ADAT1 – tRNA-specific adenosine deaminase 1, Homo sapiens [Q9BUB4]

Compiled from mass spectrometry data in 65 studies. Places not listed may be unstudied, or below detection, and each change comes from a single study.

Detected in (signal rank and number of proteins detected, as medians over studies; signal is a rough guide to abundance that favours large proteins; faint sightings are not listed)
* Flp-In 293 cells: no. 3400 of 7700 (1 study)
* blastocyst: no. 3200 of 5800 (1 study)
* JJN-3 cells: no. 3900 of 8400 (1 study)
* BT-20 cells: no. 3900 of 8100 (1 study)
* MD55A3 cells: no. 4100 of 7700 (1 study)
* MIA PaCa-2 cells: no. 4200 of 7000 (1 study)
* MCF-7 cells: no. 4700 of 8400 (4 studies, 4100 to 5100)
* 1321N1 cells: no. 5400 of 11000 (1 study)
* HaCaT cells (Homo sapiens with Human alphaherpesvirus 1): no. 3900 of 5800 (1 study)
* HaCaT cells: no. 4000 of 5800 (1 study)
* HEK293 cells: no. 4700 of 7900 (2 studies, 4100 to 5400)
* giant cell tumor of bone cells: no. 4400 of 7000 (1 study)
* HCT116 cells: no. 5300 of 9700 (2 studies, 4600 to 6000)
* GSC456 glioblastoma stem cells: no. 4500 of 7000 (1 study)
* SW620 cells: no. 4500 of 6800 (1 study)
* LS180 cells: no. 5700 of 11000 (1 study)
* A549 cells (Homo sapiens with Simian adenovirus Y25 with Severe acute respiratory syndrome coronavirus 2): no. 4300 of 6400 (1 study)
* MDA-MB-468 cells: no. 5700 of 11000 (1 study)
* HT-1080 cells: no. 5100 of 8900 (1 study)
* A549 cells: no. 4400 of 6400 (1 study)
* glioblastoma cells: no. 4700 of 7200 (1 study)
* SU.86.86 cells: no. 5000 of 7900 (1 study)
* SH-SY5Y cells: no. 5200 of 8400 (5 studies, 4700 to 5900)
* SK-N-BE(2) cells: no. 4900 of 7600 (1 study)
* A375 cells: no. 5400 of 9000 (1 study)
* OCI-Ly1 cells: no. 5100 of 7900 (1 study)
* melanoma cells: no. 5000 of 7400 (1 study)
* SW1463 cells: no. 5500 of 8600 (1 study)
* LS1034 cells: no. 5300 of 7900 (1 study)
* MDA-MB-231 cells: no. 5600 of 8600 (2 studies, 4600 to 6600)
* HEK293 Flp-In cells: no. 5600 of 8400 (1 study)
* Huh7 cells: no. 6400 of 11000 (1 study)
* K562 cells: no. 5600 of 8100 (1 study)
* SEM cells: no. 5600 of 8100 (1 study)
* HEK293T cells: no. 6100 of 9200 (2 studies, 5700 to 6600)
* T-REx-293 cells: no. 6200 of 8900 (1 study)
* Merkel cell carcinoma xenograft tumor (Homo sapiens with Mus musculus): no. 7200 of 11000 (1 study)

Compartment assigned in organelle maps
* nucleus: NCI-H1568 cells, NCI-H1975 cells, NCI-H2009 cells
* cytosol, including cytoskeleton: HCC827 cells, NCI-H322 cells

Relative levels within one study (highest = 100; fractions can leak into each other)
* BT-20 cells 100, HCC38 cells 54, MCF7 cells 54, T47D cells 52, down to CAL-51 cells 32
* HCC1937 cells 100, SUM185PE cells 83, HCC1599 cells 68, MDA-MB-468 cells 68, down to MDA-MB-453 cells 56

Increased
* H9 human embryonic stem cells differentiating into induced neurons by NGN2 induction | day 1 vs day 0 of neuronal differentiation | 1.4x (n=2)
* H9 human embryonic stem cells differentiating into induced neurons by NGN2 induction | day 2 vs day 0 of neuronal differentiation | 1.5x (n=2)
* H9 human embryonic stem cells differentiating into induced neurons by NGN2 induction | day 4 vs day 0 of neuronal differentiation | 1.7x (n=2)
* H9 human embryonic stem cells differentiating into induced neurons by NGN2 induction | day 6 vs day 0 of neuronal differentiation | 1.9x (n=2); this study has 3 more such comparisons
* human K029A melanoma cells | chronic BRAF-inhibitor resistant vs parental, both DMSO-treated | 1.7x (n=3)
* human PaTu-8902 pancreatic cancer cells | 500 nM brequinar (7 days) vs DMSO | 1.4x (n=3)
* human PaTu-8902 pancreatic cancer cells | 5 uM brequinar (7 days) vs DMSO | 2.2x (n=3)

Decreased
* primary B cells isolated from human peripheral blood and cultured | EBV infection (2 days) vs uninfected | 1.3x (n=3)
* human HCT116 cells with auxin-inducible degron-tagged UPF1 | auxin-induced UPF1 depletion (18 h) vs DMSO | 1.5x (n=5)
* human HEK293T cells | chronic heat stress 39 °C for 1 day vs 37 °C, wild type | 2.9x (n=3)
* human HEK293T cells | chronic heat stress 39 °C for 4 days vs 37 °C, wild type | 2.3x (n=3)
* human HEK293T cells | chronic heat stress 39 °C for 1 day vs 37 °C, Hsp90α knockout | 4x (n=3)
* proliferative early-passage human IMR90 lung fibroblasts | DMAG-17 (3 days) vs untreated | quantified only in untreated (n=3)
* human MCF7 breast cancer cells | tamoxifen-resistant (TAMR) vs parental, both serum-starved and unstimulated | 1.5x (n=3)
* human MCF7 breast cancer cells | tamoxifen-resistant (TAMR) cells with 4-hydroxytamoxifen vs parental cells in normal medium | 1.5x (n=3)
* human MDA-MB-231 breast cancer cells | palbociclib (7 days) vs DMSO, in serum-containing medium | 1.5x (n=2)
* human MDA-MB-231 breast cancer cells | palbociclib (7 days) vs DMSO, serum-free medium for the last 24 h | 1.4x (n=3)
* in vitro differentiated human SGBS adipocytes | 10 µM TBBPA vs DMSO (8 days) | 1.9x (n=4)

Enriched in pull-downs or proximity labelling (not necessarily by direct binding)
* pull-downs with recombinant K57A-Rlig1 from lysates of human HEK293 Rlig1-knockout cells vs pull-downs with beads alone from lysates of human HEK293 Rlig1-knockout cells | K57A-Rlig1 pull-down vs bead control, menadione-treated cells | quantified only in K57A-Rlig1 (n=3)
* anti-His pull-downs from human HEK293T Flp-In T-REx cells after DSP cross-linking and digitonin lysis | AFG3L2-His pull-down vs cells without His-tagged bait | 2.3x (n=4)
* anti-His pull-downs from human HEK293T Flp-In T-REx cells after DSP cross-linking and digitonin lysis | AFG3L2 E408Q-His pull-down vs cells without His-tagged bait | 3.3x (n=4)

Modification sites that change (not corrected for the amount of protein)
* S191 phosphorylation (Q9BUB4): human BL-2 Burkitt lymphoma cells | 30 min anti-IgM stimulation vs unstimulated, both with DMSO solvent | 1.7x higher (n=2)
* S191 phosphorylation (Q9BUB4): human NCI-H358 lung cancer cells | MRTX1257 (24 h) vs DMSO | 1.7x lower (n=4)
* S191 phosphorylation (Q9BUB4): human MIA PaCa-2 pancreatic cancer cells | MRTX1257 (24 h) vs DMSO | 1.7x lower (n=4)
* S191 phosphorylation (Q9BUB4): human OVCAR5 ovarian cancer cells | cisplatin for 24 h vs untreated, V5 control cells | 3.2x higher (n=4)
* S191 phosphorylation (Q9BUB4): human retinal pigment epithelial cells | USP7 inhibitor (2 h) vs untreated | 1.4x lower (n=3)
* S191 phosphorylation (Q9BUB4): human retinal pigment epithelial cells | USP7 inhibitor (4 h) vs untreated | 1.5x lower (n=2)
* S191 phosphorylation (Q9BUB4): human RPE1 epithelial cells | DYRK1B-SFB overexpression (doxycycline, 36 h) vs DYRK1B control line | 1.4x lower (n=2)
* S191 phosphorylation (Q9BUB4): human RPE-1 retinal pigment epithelial cells | DYRK1A(WT)-SFB overexpression vs parental | 2.8x lower (n=4)
* S191 phosphorylation (Q9BUB4): human RPE-1 retinal pigment epithelial cells | kinase-dead DYRK1A(K188R)-SFB vs wild-type DYRK1A-SFB overexpression | 2.7x higher (n=4)
* S227 phosphorylation (Q9BUB4): human A549 cells | HBSS starvation (1 h) vs fed DMEM | 1.9x higher (n=6)
* S227 phosphorylation (Q9BUB4): human DLD-1 cells | 10% serum (10 min) vs untreated | 1.8x higher (n=4)
* S227 phosphorylation (Q9BUB4): human HaCaT cells | 10% serum (10 min) vs untreated | 1.7x higher (n=4)
* S227 phosphorylation (Q9BUB4): human MCF-7 breast cancer cells | FGF4 (1 h) vs untreated | 3x higher (n=3)
* S227 phosphorylation (Q9BUB4): human MIA PaCa-2 cells | 10% serum (10 min) vs untreated | 360x higher (n=4)
* S227 phosphorylation (Q9BUB4): human skin-derived mast cells cultured from skin | SCF (8 min) vs untreated | quantified only in SCF 8 min (n=3)
* S227 phosphorylation (Q9BUB4): human skin-derived mast cells cultured from skin | SCF (30 min) vs untreated | quantified only in SCF 30 min (n=3)
* S227 phosphorylation (Q9BUB4): human skin-derived mast cells cultured from foreskin tissue | SCF (8 min) vs untreated | quantified only in SCF 8 min (n=3)
* S227 phosphorylation (Q9BUB4): human skin-derived mast cells cultured from foreskin tissue | SCF (30 min) vs untreated | quantified only in SCF 30 min (n=3)
* S250 phosphorylation (Q9BUB4): human OVCAR5 ovarian cancer cells | cisplatin for 24 h vs untreated, V5 control cells | 2.7x lower (n=4)
* S250 phosphorylation (Q9BUB4): human OVCAR5 ovarian cancer cells | cisplatin for 24 h vs untreated, V5-CT45 cells | 2.4x lower (n=4)
* T194 phosphorylation (Q9BUB4): human MIA PaCa-2 pancreatic cancer cells | MRTX1257 (24 h) vs DMSO | 1.6x lower (n=4)